## Proteome of expanded FFPE mouse liver punches digested in filter tips (rows 1–487 of 5357)

Punches of 2 and 3 mm were taken from hydrogel-expanded, formalin-fixed, paraffin-embedded mouse liver sections. Proteins were digested within the gel pieces inside a filter tip containing a C18 disk and measured by label-free diaPASEF on a timsTOF Pro.

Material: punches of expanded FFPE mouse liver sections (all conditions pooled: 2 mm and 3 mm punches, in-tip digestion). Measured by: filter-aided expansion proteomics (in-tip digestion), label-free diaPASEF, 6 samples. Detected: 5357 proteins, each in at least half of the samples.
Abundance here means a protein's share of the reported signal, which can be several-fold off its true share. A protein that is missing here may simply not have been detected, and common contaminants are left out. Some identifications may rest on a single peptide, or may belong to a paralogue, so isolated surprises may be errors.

| Gene | Abundance (%) |
| --- | --- |
| Cps1 | 2.2 |
| Hbb-b1 | 1.4 |
| Ca3 | 1.1 |
| Acaa2 | 1.1 |
| Aldob | 1 |
| Ass1 | 0.86 |
| Fabp1 | 0.86 |
| Aldh1l1 | 0.81 |
| Adh1 | 0.78 |
| Eef1a1 | 0.77 |
| Bhmt | 0.71 |
| Hmgcs2 | 0.66 |
| Cat | 0.64 |
| Gstm1 | 0.6 |
| Hba | 0.59 |
| Ahcy | 0.58 |
| Glul | 0.58 |
| Gnmt | 0.55 |
| Akr1c6 | 0.55 |
| Mup18 | 0.53 |
| Gapdh | 0.52 |
| Sord | 0.49 |
| Selenbp2 | 0.44 |
| Sardh | 0.43 |
| Gsta3 | 0.43 |
| Rgn | 0.42 |
| Uox | 0.41 |
| Prdx1 | 0.41 |
| Aldh1a1 | 0.4 |
| Gstp1 | 0.39 |
| Aldh2 | 0.37 |
| Anp32a | 0.36 |
| Ephx2 | 0.36 |
| Glud1 | 0.36 |
| Ldha | 0.36 |
| Ces3a | 0.35 |
| P4hb | 0.34 |
| Fah | 0.34 |
| Slc25a5 | 0.34 |
| Idh1 | 0.34 |
| Arg1 | 0.33 |
| Hspa8 | 0.32 |
| H2ac20 | 0.31 |
| Atp5f1b | 0.31 |
| Fmo5 | 0.3 |
| Prdx6 | 0.3 |
| H4c1 | 0.3 |
| Gstz1 | 0.3 |
| Got2 | 0.29 |
| Hadhb | 0.29 |
| Scp2 | 0.29 |
| Cyb5a | 0.29 |
| Krt8 | 0.29 |
| Hspa5 | 0.29 |
| Fasn | 0.29 |
| Hpd | 0.28 |
| Pdia3 | 0.28 |
| Hspd1 | 0.28 |
| Fbp1 | 0.27 |
| Acat1 | 0.26 |
| Nme2 | 0.26 |
| Otc | 0.26 |
| Pygl | 0.26 |
| Sod1 | 0.26 |
| Atp5f1a | 0.25 |
| Eno1 | 0.25 |
| Ugt1a1 | 0.24 |
| Rps27a | 0.24 |
| Etfa | 0.24 |
| Pc | 0.24 |
| Adk | 0.24 |
| Cyp2d9 | 0.23 |
| Acsm1 | 0.23 |
| Pklr | 0.23 |
| Aldh6a1 | 0.22 |
| Mat1a | 0.22 |
| H2bc7 | 0.21 |
| Mtco2 | 0.21 |
| Eef2 | 0.2 |
| Rida | 0.2 |
| Acsl1 | 0.2 |
| Hsp90ab1 | 0.2 |
| Cth | 0.2 |
| Ugt2b17 | 0.19 |
| Acox1 | 0.19 |
| Asl | 0.19 |
| Pah | 0.19 |
| Tkfc | 0.18 |
| Cyp2f2 | 0.18 |
| Hspa9 | 0.18 |
| Slc25a3 | 0.18 |
| Hadh | 0.18 |
| Sec14l2 | 0.18 |
| Me1 | 0.17 |
| Acaa1b | 0.17 |
| Tkt | 0.17 |
| Cyp2c29 | 0.17 |
| Mdh2 | 0.17 |
| Dmgdh | 0.16 |
| Hgd | 0.16 |
| Glyat | 0.16 |
| Gcdh | 0.16 |
| Cyp2d26 | 0.16 |
| Gpt | 0.15 |
| Aldh7a1 | 0.15 |
| Aldh4a1 | 0.15 |
| Pgk1 | 0.15 |
| Uroc1 | 0.15 |
| Akr1a1 | 0.15 |
| Rdh7 | 0.15 |
| Atp5mf | 0.15 |
| H1-4 | 0.14 |
| Atp5pb | 0.14 |
| H3-5 | 0.14 |
| Abhd14b | 0.14 |
| Haao | 0.14 |
| Lap3 | 0.14 |
| Cs | 0.14 |
| Ehhadh | 0.14 |
| Ces1d | 0.14 |
| Ddt | 0.14 |
| Acadm | 0.14 |
| Cyp2c40 | 0.14 |
| Vcp | 0.14 |
| Eif4a1 | 0.14 |
| Aox3 | 0.13 |
| Tufm | 0.13 |
| Bdh1 | 0.13 |
| Mttp | 0.13 |
| Prdx5 | 0.13 |
| Slc25a13 | 0.13 |
| Ephx1 | 0.13 |
| Dbt | 0.13 |
| Hsd17b4 | 0.13 |
| Slc27a2 | 0.13 |
| Gpx1 | 0.12 |
| Cyp27a1 | 0.12 |
| Cyp2a12 | 0.12 |
| Shmt2 | 0.12 |
| Pgam1 | 0.12 |
| Cyp2c70 | 0.12 |
| Ppia | 0.12 |
| Cyp2e1 | 0.12 |
| Aldh9a1 | 0.12 |
| Rpl15 | 0.12 |
| Hal | 0.12 |
| Acly | 0.12 |
| Nudt7 | 0.12 |
| Hsd17b10 | 0.12 |
| Acsf2 | 0.12 |
| Rpl10 | 0.12 |
| Ppa1 | 0.11 |
| Cyb5r3 | 0.11 |
| Tubb4b | 0.11 |
| Mup20 | 0.11 |
| Ugt2a3 | 0.11 |
| Decr1 | 0.11 |
| Hacl1 | 0.11 |
| Tst | 0.11 |
| Hsd11b1 | 0.11 |
| Tpi1 | 0.11 |
| Snd1 | 0.11 |
| Hmgcl | 0.11 |
| Sdk1 | 0.11 |
| Uqcrc1 | 0.11 |
| Cox5a | 0.11 |
| Pgrmc1 | 0.11 |
| Ces1f | 0.11 |
| Acads | 0.11 |
| Atp5f1c | 0.11 |
| Aco2 | 0.11 |
| Tuba1c | 0.11 |
| Rdx | 0.11 |
| Emc7 | 0.11 |
| Etfb | 0.11 |
| Cox4i1 | 0.11 |
| Hnrnpa2b1 | 0.11 |
| Atp5po | 0.1 |
| Ak2 | 0.1 |
| Nipsnap1 | 0.1 |
| Acadl | 0.1 |
| Spr | 0.1 |
| Rps9 | 0.1 |
| Sod2 | 0.1 |
| Mthfd1 | 0.1 |
| Hspe1 | 0.1 |
| Acat2 | 0.1 |
| Hsp90aa1 | 0.1 |
| Tle3 | 0.1 |
| Lman1 | 0.1 |
| Hsp90b1 | 0.1 |
| Gstt1 | 0.099 |
| Rps11 | 0.099 |
| Aco1 | 0.098 |
| Uqcrfs1 | 0.098 |
| Akr7a2 | 0.098 |
| Sdha | 0.097 |
| Adh5 | 0.097 |
| Akr1c13 | 0.097 |
| Lgals9 | 0.097 |
| Hsd17b13 | 0.097 |
| Ywhag | 0.095 |
| Prdx3 | 0.095 |
| Tmt1b | 0.095 |
| Dbi | 0.095 |
| Hadha | 0.095 |
| Slc27a5 | 0.094 |
| Ces2c | 0.094 |
| Cpt2 | 0.094 |
| Ak3 | 0.094 |
| Rpl3 | 0.093 |
| Gpd1 | 0.092 |
| Hsd17b2 | 0.092 |
| Rps14 | 0.091 |
| Ndrg2 | 0.091 |
| Rpl6 | 0.091 |
| Cyp1a2 | 0.091 |
| Qprt | 0.09 |
| Rpl4 | 0.09 |
| Rpl19 | 0.089 |
| Abcd3 | 0.088 |
| Gdi2 | 0.088 |
| Qdpr | 0.087 |
| Suclg1 | 0.087 |
| Pgm1 | 0.087 |
| Hibadh | 0.086 |
| Shmt1 | 0.085 |
| Eef1g | 0.085 |
| Aass | 0.085 |
| Rps4x | 0.085 |
| Acsl5 | 0.085 |
| Rpl18 | 0.084 |
| Mup3 | 0.084 |
| Gbe1 | 0.084 |
| Cltc | 0.083 |
| Slc25a1 | 0.082 |
| Lmna | 0.082 |
| Mdh1 | 0.082 |
| Gpi | 0.081 |
| Hint2 | 0.081 |
| Bphl | 0.081 |
| Ftcd | 0.081 |
| Ugp2 | 0.08 |
| Mtch2 | 0.08 |
| Acox2 | 0.08 |
| Dhrs1 | 0.08 |
| Cyp2c50 | 0.08 |
| Atp5pd | 0.079 |
| H1-0 | 0.079 |
| Lactb2 | 0.079 |
| Calr | 0.079 |
| Ces2a | 0.077 |
| Inmt | 0.077 |
| Uqcrc2 | 0.076 |
| Gulo | 0.076 |
| Dlat | 0.076 |
| Myh9 | 0.076 |
| Aldh8a1 | 0.076 |
| Cox5b | 0.076 |
| Echs1 | 0.076 |
| Chdh | 0.076 |
| Dlst | 0.076 |
| Rplp0 | 0.076 |
| Agxt | 0.075 |
| Atp5f1e | 0.075 |
| Sdhb | 0.075 |
| Maob | 0.075 |
| Dhcr7 | 0.074 |
| Rps2 | 0.074 |
| Suox | 0.073 |
| Pipox | 0.073 |
| Idh2 | 0.073 |
| Sult1a1 | 0.072 |
| Mgst1 | 0.072 |
| Rps25 | 0.072 |
| Ugt3a2 | 0.072 |
| Got1 | 0.071 |
| Mif | 0.071 |
| Acad11 | 0.071 |
| Ppib | 0.071 |
| Cox6a1 | 0.071 |
| Pdha1 | 0.071 |
| Dpys | 0.07 |
| Mtarc2 | 0.07 |
| Esd | 0.07 |
| Psma1 | 0.07 |
| Cyp2d10 | 0.07 |
| Gsto1 | 0.069 |
| Ces1 | 0.069 |
| Cyp3a11 | 0.069 |
| Kyat3 | 0.069 |
| Rpl31 | 0.068 |
| Por | 0.068 |
| Rpl8 | 0.068 |
| Immt | 0.068 |
| Acta1 | 0.068 |
| Serpina1d | 0.068 |
| Aldh3a2 | 0.067 |
| Gm4952 | 0.067 |
| Rps18 | 0.067 |
| Aadac | 0.067 |
| Acadvl | 0.067 |
| Grhpr | 0.067 |
| Ogdh | 0.066 |
| Rpn1 | 0.066 |
| Cox6b1 | 0.066 |
| Tf | 0.066 |
| Rps6 | 0.065 |
| Amacr | 0.064 |
| Cyp4v2 | 0.064 |
| Cpt1a | 0.064 |
| Ganab | 0.064 |
| Pcca | 0.064 |
| Anxa6 | 0.064 |
| Dld | 0.063 |
| Ugt1a6 | 0.063 |
| Abcb11 | 0.063 |
| Ndufv1 | 0.063 |
| Pebp1 | 0.063 |
| Pnpo | 0.062 |
| Csad | 0.061 |
| Fh | 0.061 |
| Hnrnpu | 0.061 |
| Actn4 | 0.061 |
| Stard10 | 0.061 |
| Rps7 | 0.061 |
| Phb2 | 0.061 |
| Atp1a1 | 0.061 |
| Hyou1 | 0.06 |
| Atp5f1d | 0.06 |
| Suclg2 | 0.06 |
| Rps20 | 0.06 |
| Ndufs8 | 0.06 |
| Pecr | 0.06 |
| Ivd | 0.059 |
| Comt | 0.059 |
| Rab1a | 0.059 |
| Hoga1 | 0.059 |
| Agxt2 | 0.059 |
| Keg1 | 0.059 |
| Rpsa | 0.059 |
| Nup85 | 0.058 |
| Cox6c | 0.058 |
| Dcxr | 0.058 |
| Pnp | 0.058 |
| Prkcsh | 0.058 |
| Apoa1 | 0.057 |
| Gatd3 | 0.057 |
| Sec23a | 0.056 |
| Amdhd1 | 0.056 |
| Ces3b | 0.056 |
| Gstm3 | 0.056 |
| Etfdh | 0.055 |
| Acaa1a | 0.055 |
| Aspdh | 0.055 |
| Pccb | 0.055 |
| Hnrnpk | 0.055 |
| Selenbp1 | 0.055 |
| Cbs | 0.055 |
| Wdfy3 | 0.055 |
| Rps3 | 0.055 |
| Rpl7 | 0.055 |
| Dhrs4 | 0.054 |
| Tars1 | 0.054 |
| Pfn1 | 0.054 |
| Ndufs1 | 0.054 |
| Rrbp1 | 0.054 |
| Bhmt2 | 0.054 |
| Rpl26 | 0.054 |
| Rpl7a | 0.054 |
| Mpc2 | 0.054 |
| Gys2 | 0.054 |
| Ftl1 | 0.054 |
| Igf1r | 0.053 |
| Ttc38 | 0.053 |
| Psme1 | 0.053 |
| Mtarc1 | 0.053 |
| Trap1 | 0.053 |
| Rpl14 | 0.053 |
| Cryz | 0.052 |
| Ndufa13 | 0.052 |
| Calm1 | 0.052 |
| Gstk1 | 0.052 |
| Phyh | 0.052 |
| Sar1b | 0.052 |
| Rnh1 | 0.052 |
| Acadsb | 0.052 |
| Tpm3 | 0.052 |
| Mccc2 | 0.052 |
| Rars1 | 0.052 |
| Rps23 | 0.051 |
| Cycs | 0.051 |
| Tuba4a | 0.051 |
| Ndufa9 | 0.051 |
| Tecr | 0.051 |
| Cbr4 | 0.051 |
| Acss2 | 0.051 |
| Uba1 | 0.05 |
| Glo1 | 0.05 |
| Cyp2c54 | 0.05 |
| Rpl5 | 0.05 |
| H6pd | 0.05 |
| Rpl10a | 0.05 |
| Psmb1 | 0.05 |
| Pcbd1 | 0.049 |
| Sult2a1 | 0.049 |
| Rpl35 | 0.049 |
| Eci1 | 0.049 |
| Aadat | 0.049 |
| Msra | 0.048 |
| Rps3a | 0.048 |
| Oplah | 0.048 |
| Iars1 | 0.048 |
| Anxa5 | 0.048 |
| Pdia6 | 0.048 |
| Dpyd | 0.047 |
| Lrrc59 | 0.047 |
| Blvrb | 0.047 |
| Slc25a20 | 0.047 |
| Agmat | 0.047 |
| Cyp4a12a | 0.047 |
| Oat | 0.047 |
| Pbld1 | 0.046 |
| Hdlbp | 0.046 |
| Sec61a1 | 0.046 |
| Iqgap2 | 0.046 |
| Tgm2 | 0.046 |
| Macroh2a1 | 0.046 |
| Hsd17b12 | 0.046 |
| Rpl23a | 0.046 |
| Rps8 | 0.046 |
| Rpl27 | 0.046 |
| Ugdh | 0.046 |
| Tpt1 | 0.046 |
| Tmem205 | 0.045 |
| Iah1 | 0.045 |
| Txndc5 | 0.045 |
| Ugt1a9 | 0.045 |
| Eef1d | 0.045 |
| Eprs1 | 0.045 |
| Hibch | 0.044 |
| Akr1d1 | 0.044 |
| Slc25a15 | 0.044 |
| Ywhaz | 0.044 |
| Khk | 0.044 |
| Uqcrb | 0.044 |
| Apoe | 0.044 |
| Shpk | 0.044 |
| Dpp4 | 0.044 |
| Mettl26 | 0.043 |
| Grb10 | 0.043 |
| Rps19 | 0.043 |
| Cyc1 | 0.043 |
| Ddx39b | 0.043 |
| Ndufs3 | 0.043 |
| Ldhd | 0.043 |
| Dars1 | 0.043 |
| Acaca | 0.043 |
| Cbr1 | 0.043 |
| Sec14l4 | 0.043 |
| Aspg | 0.042 |
| Sfpq | 0.042 |
| Rpl23 | 0.042 |
| Serpina3k | 0.042 |
| Slc38a3 | 0.042 |
| Sucla2 | 0.042 |
| Phb1 | 0.042 |
| Acsm5 | 0.042 |
| Zfp37 | 0.042 |
| Urah | 0.041 |
| Ctsd | 0.041 |
| Ddost | 0.041 |
| Txn | 0.041 |
| Kynu | 0.041 |
| Ywhae | 0.041 |
| Cct6a | 0.041 |
| Pdia4 | 0.041 |
| Hint1 | 0.041 |
| Copa | 0.041 |
| Ncl | 0.041 |
| Hsd3b5 | 0.041 |
| Atp5mg | 0.041 |
| Coq8a | 0.041 |
| Pck1 | 0.04 |
| Idh3a | 0.04 |
| Aldoa | 0.04 |
| Rps10 | 0.04 |

Urea cycle enzymes (Cps1, Ass1, Arg1), fructose metabolism (Aldob), liver fatty acid-binding protein and many detoxifying enzymes dominate, as expected for hepatocyte-rich tissue. Hemoglobin subunits rank high because liver contains much blood.